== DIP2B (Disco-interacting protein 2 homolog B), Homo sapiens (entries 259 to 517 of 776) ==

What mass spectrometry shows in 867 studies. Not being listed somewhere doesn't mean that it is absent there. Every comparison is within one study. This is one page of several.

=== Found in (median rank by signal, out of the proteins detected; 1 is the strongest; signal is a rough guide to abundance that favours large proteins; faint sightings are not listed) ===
* HFF-1 cells  #2300 of 5400 (3 studies, 2200 to 2700)
* frontal cortex  #2000 of 3900 (4 studies, 1500 to 2400)
* HFF-1 cells (Homo sapiens with Human betaherpesvirus 5)  #2200 of 5100 (1 study)
* cerebral organoids  #2500 of 6500 (6 studies, 1700 to 3200)
* SH-SY5Y cells  #2700 of 7500 (11 studies, middle half 2400 to 3300)
* U1 cells (Homo sapiens with Human immunodeficiency virus 1)  #2500 of 6400 (1 study)
* esophageal epithelium  #1600 of 2500 (1 study)
* SK-MEL-2 cells  #2600 of 6600 (1 study)
* pelvis bone marrow  #2300 of 5500 (1 study)
* KG-1 cells  #2500 of 6000 (1 study)
* head and neck squamous cell carcinoma tumor  #3000 of 9200 (1 study)
* iPSC-derived microglia  #2600 of 6700 (2 studies, 1100 to 4100)
* Jurkat cells  #2600 of 6800 (11 studies, middle half 2500 to 3400)
* pancreatic stroma  #2300 of 5300 (1 study)
* sputum  #1600 of 2600 (1 study)
* A549 cells  #2700 of 7100 (20 studies, middle half 2400 to 3300)
* SW1990 cells  #2700 of 7000 (1 study)
* U-87 MG cells  #2900 of 7900 (2 studies, 2600 to 3100)
* pancreas  #2600 of 6300 (2 studies, 2300 to 2800)
* BeWo b30 cells  #2000 of 4000 (1 study)
* fibroblasts  #2700 of 7000 (4 studies, 2000 to 3800)
* high-grade glioma  #2200 of 4600 (1 study)
* H441 cells  #2800 of 7700 (2 studies, 2600 to 3100)
* BT-474 cells  #2500 of 5800 (4 studies, 950 to 3100)
* craniopharyngioma  #2000 of 3600 (1 study)
* mesenchymal stem cells  #2700 of 6900 (2 studies, 2500 to 2900)
* Ishikawa cells  #2700 of 6800 (1 study)
* medulla oblongata  #1800 of 2900 (1 study)
* MAST109 cells  #3100 of 8700 (1 study)
* pluripotent stem cell-derived neurons  #2100 of 4100 (1 study)
* 293T cells (Homo sapiens with Severe acute respiratory syndrome coronavirus 2)  #2900 of 7600 (1 study)
* PC-3 cells  #2600 of 6400 (9 studies, middle half 2000 to 3100)
* temporal cortex  #2300 of 4800 (2 studies, 2200 to 2400)
* MIA PaCa-2 cells  #2600 of 6500 (6 studies, 2100 to 3900)
* mammary xenograft tumor (Homo sapiens with Mus musculus)  #3000 of 8300 (1 study)
* cardiac microtissues  #1700 of 2800 (1 study)
* 293T cells  #2900 of 7600 (1 study)
* lentoid bodies  #3100 of 8700 (1 study)
* bladder cancer cell lines  #2300 of 4900 (1 study)
* sperm  #2300 of 5000 (3 studies, 1900 to 2800)
* 92-1 cells  #1800 of 2900 (1 study)
* low-density neutrophils  #1900 of 3200 (1 study)
* proximal tubular epithelial cells  #2600 of 6400 (1 study)
* pancreatic islets  #2300 of 4700 (3 studies, 1400 to 2600)
* MRC-5 cells  #2600 of 5900 (1 study)
* Flp-In 293 cells  #2900 of 7700 (1 study)
* BJ-5ta cells  #2700 of 6400 (1 study)
* EGI-1 cells  #2500 of 5800 (1 study)
* SK-OV-3 cells  #2300 of 4800 (3 studies, 1500 to 2500)
* SCC13 cells  #2200 of 4400 (1 study)
* NLF cells  #2000 of 3600 (1 study)
* Calu-3 cells (Homo sapiens with Severe acute respiratory syndrome coronavirus 2)  #2900 of 7400 (4 studies, 2100 to 4600)
* prostate cancer cells  #2800 of 7100 (3 studies, 740 to 4100)
* MRC-5 cells (Homo sapiens with Simian adenovirus Y25 with Severe acute respiratory syndrome coronavirus 2)  #2600 of 5900 (1 study)
* A549 cells (Homo sapiens with Human adenovirus C serotype 5)  #2600 of 5600 (1 study)
* oral squamous cell carcinoma  #2300 of 4600 (1 study)
* KYSE-270 cells  #3100 of 8300 (1 study)
* HCT116 cells  #2700 of 6100 (22 studies, middle half 1900 to 3200)
* DKFZ-BT66 cells  #2600 of 5700 (1 study)
* RS4;11 cells  #2600 of 5800 (1 study)
* naive T cells  #2500 of 5400 (1 study)
* middle temporal gyrus  #2000 of 3200 (1 study)
* HUVEC  #3000 of 7500 (4 studies, 2200 to 4000)
* ME-1 cells  #2600 of 5800 (1 study)
* HUVEC-CS cells  #2700 of 5900 (1 study)
* iPSC-derived macrophages  #2500 of 5300 (3 studies, 2100 to 2800)
* HAP1 cells  #2900 of 7100 (11 studies, middle half 2200 to 3500)
* bone marrow mesenchymal stromal cells  #2700 of 5800 (1 study)
* choroid plexus organoids  #2800 of 6300 (1 study)
* OVSAHO cells  #2500 of 5000 (1 study)
* hematopoietic stem cells  #2100 of 3500 (1 study)
* breast tumor  #2400 of 4900 (3 studies, 1500 to 3300)
* 3D bone model  #2000 of 3300 (1 study)
* gastric cancer cell lines  #3000 of 7500 (1 study)
* lung  #3300 of 8800 (3 studies, 1700 to 4000)
* HBEC3-KT cells  #2400 of 4600 (1 study)
* SW620 cells  #2900 of 6800 (3 studies, 2000 to 3100)
* Ramos cells  #2900 of 6600 (3 studies, 2800 to 3800)
* exocrine pancreas  #2900 of 6700 (1 study)
* SD-1 cells  #2700 of 5700 (1 study)
* neural stem cells  #3300 of 8400 (2 studies, 2200 to 4300)
* MOLT-4 cells  #2700 of 5600 (2 studies, 2200 to 3100)
* OVCAR-8 cells  #2800 of 6300 (2 studies, 2000 to 3700)
* colon goblet cells  #2900 of 6800 (1 study)
* PL-21 cells  #2700 of 5700 (1 study)
* diffuse intrinsic pontine glioma cells  #2200 of 3800 (1 study)
* GAMG cells  #3000 of 7000 (2 studies, 2700 to 3300)
* microglia  #3100 of 7200 (1 study)
* Huh-7 Lunet cells  #1900 of 2700 (1 study)
* colon organoids  #2700 of 5400 (2 studies, 2000 to 3300)
* iPSC-derived cardiac cells  #3000 of 6800 (1 study)
* hepatic stellate cells  #2900 of 6400 (1 study)
* HEK293T cells  #3000 of 7000 (23 studies, middle half 2800 to 3500)
* QH cells  #2200 of 3500 (1 study)
* HEK293 cells  #3100 of 7000 (33 studies, middle half 2600 to 3700)
* OCI-AML3 cells  #2600 of 5200 (2 studies, 2200 to 3100)
* dermal lymphatic endothelial cells  #2500 of 4600 (1 study)
* CD34+ hematopoietic stem/progenitor cells  #3100 of 7000 (1 study)
* liver spheroids  #2800 of 5900 (1 study)
* H460 cells  #3000 of 6500 (1 study)
* AMO-1 cells  #2700 of 5300 (1 study)
* colon  #2500 of 4400 (3 studies, 1900 to 3500)
* enteroids  #2900 of 6300 (1 study)
* T-REx-293 cells  #3100 of 7100 (2 studies, 2200 to 4000)
* THP-1 macrophages  #2800 of 5600 (3 studies, 1700 to 3500)
* differentiated neural progenitor cells  #2900 of 5900 (1 study)
* ovarian tumor  #3200 of 7300 (3 studies, 2300 to 4400)
* HSMM-C3 cells  #2400 of 4100 (1 study)
* LX-2 cells  #3200 of 7300 (2 studies, 3100 to 3300)
* luminal progenitor cells  #2800 of 5800 (1 study)
* brain microvascular endothelial cells  #2700 of 5100 (4 studies, 2000 to 2900)
* aortic endothelial cells  #2900 of 6100 (2 studies, 2000 to 3900)
* HepG2 cells  #3100 of 6700 (17 studies, middle half 2300 to 3100)
* peripheral blood mononuclear cells  #2800 of 5700 (2 studies, 2400 to 3300)
* low-grade serous ovarian cancer cells  #2200 of 3400 (1 study)
* brain organoids (Homo sapiens with Oropouche virus)  #2700 of 5200 (1 study)
* AGS cells  #2700 of 5300 (3 studies, 2600 to 3900)
* pheochromocytoma cells  #2300 of 3600 (1 study)
* fibroblasts (Homo sapiens with Human betaherpesvirus 5)  #3100 of 6900 (1 study)
* RKO cells  #3200 of 7100 (4 studies, 1500 to 4000)
* NCI-H2030 cells  #3000 of 6500 (2 studies, 3000 to 3100)
* 1BR3-hTERT cells  #3300 of 7400 (1 study)
* thoracic aorta  #3100 of 6800 (1 study)
* WM239A cells  #3200 of 7200 (1 study)
* MM.1S cells  #3000 of 6400 (6 studies, 900 to 3800)
* HEK293A cells  #2500 of 4400 (1 study)
* colon cancer cells  #3000 of 6100 (1 study)
* adipocytes  #2100 of 3000 (1 study)
* glioma stem cells  #3200 of 7000 (3 studies, 2100 to 3700)
* EBC-1 cells  #3200 of 7100 (1 study)
* articular chondrocytes  #3300 of 7200 (1 study)
* skin fibroblasts  #2700 of 5100 (4 studies, 2300 to 4900)
* endothelial colony forming cells  #3500 of 8300 (1 study)
* OMM2.5 cells  #2200 of 3400 (1 study)
* ovarian carcinoma  #2600 of 4400 (1 study)
* SU.86.86 cells  #3400 of 7900 (1 study)
* ACHN cells  #2300 of 3400 (1 study)
* OVCAR-3 cells  #3600 of 8700 (2 studies, 2700 to 4600)
* EA.hy926 cells  #3400 of 7900 (2 studies, 3100 to 3800)
* LNCaP cells  #3100 of 6300 (5 studies, 1300 to 4000)
* KM12C cells  #3200 of 6800 (1 study)
* VL-17A cells  #3000 of 6100 (1 study)
* SNU-387 cells  #3100 of 6300 (2 studies, 2400 to 3800)
* HLE-B3 cells  #2600 of 4600 (1 study)
* LPS141 cells  #3200 of 6600 (1 study)
* anterior lens capsule  #2900 of 5500 (1 study)
* astrocytes (Homo sapiens with Human immunodeficiency virus 1 with Severe acute respiratory syndrome coronavirus 2)  #2900 of 5600 (1 study)
* nasal epithelium ALI culture (Homo sapiens with Severe acute respiratory syndrome coronavirus 2)  #2600 of 4300 (1 study)
* U2OS cells  #3400 of 7500 (8 studies, middle half 2600 to 4200)
* AML cells  #3000 of 5700 (3 studies, 690 to 4100)
* liver  #2900 of 5400 (6 studies, 2100 to 3700)
* liver metastasis  #3300 of 7000 (1 study)
* nasal epithelium ALI culture  #2600 of 4300 (1 study)
* tonsil  #2800 of 5000 (1 study)
* cultured adipocytes  #3100 of 6000 (1 study)
* stratum corneum  #2400 of 3500 (1 study)
* astrocytes (Homo sapiens with Severe acute respiratory syndrome coronavirus 2)  #3000 of 5600 (1 study)
* skull bone marrow  #2600 of 4300 (1 study)
* left ventricle  #3300 of 6700 (2 studies, 3200 to 3300)
* cancer-associated fibroblasts  #3300 of 6700 (2 studies)
* chronic lymphocytic leukemia cells  #2500 of 3800 (3 studies, 1900 to 2900)
* parietal cortex  #2400 of 3700 (1 study)
* RH36 cells  #2600 of 4300 (1 study)
* pancreatic cancer cell lines  #2400 of 3500 (1 study)
* granulosa cells  #3100 of 5700 (1 study)
* astrocytes  #3000 of 5600 (1 study)
* gingival fibroblasts (Homo sapiens with Human alphaherpesvirus 1)  #2900 of 5200 (1 study)
* intestinal epithelial cell monolayers  #3000 of 5500 (1 study)
* lung microvascular endothelial cells  #2800 of 4600 (1 study)
* colorectal tumor  #3700 of 8000 (2 studies, 3200 to 4100)
* induced pluripotent stem cells  #3600 of 7800 (12 studies, middle half 2500 to 4500)
* H1299 cells  #3600 of 7500 (2 studies, 2600 to 4500)
* cholangiocytes  #3600 of 7500 (1 study)
* SW480 and SW620 cells  #2500 of 3700 (1 study)
* PLB-985 cells  #3200 of 5900 (1 study)
* A549-ACE2 cells (Homo sapiens with Severe acute respiratory syndrome-related coronavirus)  #3100 of 5700 (1 study)
* kidney tubules  #2900 of 5000 (1 study)
* lung tumor  #3200 of 5800 (2 studies, 2600 to 3800)
* cancer cell lines  #3500 of 6900 (2 studies, 2900 to 4100)
* coronary artery endothelial cells  #2900 of 4800 (1 study)
* synovial fibroblasts  #3300 of 6000 (1 study)
* HMC3 cells  #3800 of 8200 (1 study)
* NB4 cells  #3000 of 4900 (2 studies, 2500 to 3500)
* dermal fibroblasts  #3300 of 5900 (5 studies, 1200 to 4000)
* N/TERT-1 keratinocytes  #3500 of 6900 (1 study)
* HK-2 cells (Homo sapiens with Severe acute respiratory syndrome coronavirus 2)  #2800 of 4300 (1 study)
* pericytes  #3500 of 6500 (1 study)
* RPTEC/TERT1 cells  #2700 of 4000 (1 study)
* Merkel cell carcinoma xenograft tumor (Homo sapiens with Mus musculus)  #4500 of 11000 (1 study)
* HEK293 Flp-In cells  #4000 of 8400 (1 study)
* pancreatic duct-like organoids  #3100 of 5200 (2 studies, 2600 to 3600)
* JHOC-5 cells  #3600 of 6900 (2 studies, 3300 to 4000)
* A2780 cells  #3700 of 7300 (3 studies, 3300 to 4000)
* intermediate monocytes  #2800 of 4100 (1 study)
* MDA-MB-415 cells  #2800 of 4000 (1 study)
* kidney  #3500 of 6400 (1 study)
* adrenal gland  #3700 of 6900 (2 studies, 3000 to 4300)
* OPM-2 cells  #4000 of 8100 (1 study)
* patient-derived glioblastoma cells  #2800 of 4100 (1 study)
* NCI-H660 cells  #4300 of 9500 (1 study)
* brain endothelial cells  #4100 of 8500 (1 study)
* OKF6/TERT1 cells  #2900 of 4100 (1 study)
* blood outgrowth endothelial cells  #4000 of 8300 (1 study)
* liver endothelial cells  #4100 of 8400 (1 study)
* umbilical vein endothelial cells  #3400 of 5900 (3 studies, 2200 to 3500)
* lung endothelial cells  #4100 of 8500 (1 study)
* A549-ACE2 cells  #3400 of 5700 (3 studies, 1400 to 3500)
* telencephalic organoids  #3400 of 5900 (1 study)
* NCI-H292 cells  #3400 of 6000 (1 study)
* iPSC-derived cardioids  #3000 of 4600 (1 study)
* colon mucosa  #3000 of 4600 (2 studies, 2700 to 3400)
* N/TERT keratinocytes  #3100 of 4700 (1 study)
* KURAMOCHI cells  #3200 of 5100 (1 study)
* memory T cells  #3400 of 5500 (1 study)
* LP-1 cells  #4100 of 8100 (1 study)
* LS174T cells  #3500 of 6000 (1 study)
* iPSC-derived cardiomyocytes  #3600 of 6300 (4 studies, 1500 to 4900)
* patient-derived tumoroids  #3700 of 6600 (1 study)
* Calu-3 cells  #3900 of 7400 (2 studies, 3200 to 4600)
* iPSC-derived midbrain progenitor cells  #3700 of 6700 (1 study)
* pericytes (Homo sapiens with Human immunodeficiency virus 1 with Severe acute respiratory syndrome coronavirus 2)  #3700 of 6500 (1 study)
* iPSC-derived midbrain dopaminergic neurons  #3800 of 6800 (2 studies, 3700 to 3800)
* cardiac endothelial cells  #4200 of 8400 (1 study)
* HMy2.C1R cells  #4000 of 7700 (1 study)
* neural progenitor cells  #4000 of 7500 (2 studies, 3400 to 4600)
* breast  #3500 of 5900 (1 study)
* Ewing sarcoma xenograft tumors (Homo sapiens with Mus musculus)  #3500 of 5600 (1 study)
* vertebra bone marrow  #3400 of 5400 (1 study)
* T2 cells  #3200 of 4700 (1 study)
* pericytes (Homo sapiens with Severe acute respiratory syndrome coronavirus 2)  #3800 of 6500 (1 study)
* NT2-D1 cells  #3200 of 4800 (1 study)
* A375R cells  #3500 of 5600 (1 study)
* kidney endothelial cells  #4300 of 8500 (1 study)
* MD55A3 cells  #4200 of 7700 (1 study)
* HEL cells  #3500 of 5500 (1 study)
* transplanted colon organoids  #3300 of 4700 (1 study)
* trophectoderm-like cells  #4500 of 8600 (1 study)
* ES-2 cells  #3300 of 4800 (1 study)
* colorectal adenoma  #3500 of 5200 (2 studies, 3400 to 3500)
* stem cell-derived cerebral organoids  #3600 of 5600 (1 study)
* peripheral blood leukemia cells  #3700 of 5600 (3 studies, 3200 to 3800)
* blastocyst  #3700 of 5800 (1 study)
* MEG-01 cells  #4200 of 7400 (1 study)
* KG-1a cells  #3900 of 6000 (1 study)
* CD4+ T cells  #4400 of 7700 (2 studies, 3400 to 5400)
* AC16 cells  #4000 of 6500 (2 studies)
* peripheral blood AML blasts  #3800 of 5500 (1 study)
* interventricular septum  #3700 of 5400 (1 study)
* testis  #3800 of 5700 (1 study)
* myocardium  #3900 of 6000 (1 study)
* low-grade serous ovarian carcinoma cell lines  #3800 of 5500 (1 study)
* neurons  #3900 of 5800 (1 study)
* OV81.2 cells  #4300 of 7200 (1 study)
* jejunal enteroids  #4200 of 6700 (1 study)
* induced hepatocytes  #4000 of 5900 (1 study)
* CD8+ CAR-T cells  #4200 of 6400 (1 study)
* leukemic stem/progenitor cells  #4600 of 7800 (1 study)
* double-positive cells  #4000 of 5800 (1 study)
* iPSC-derived endothelial cells  #4500 of 6700 (1 study)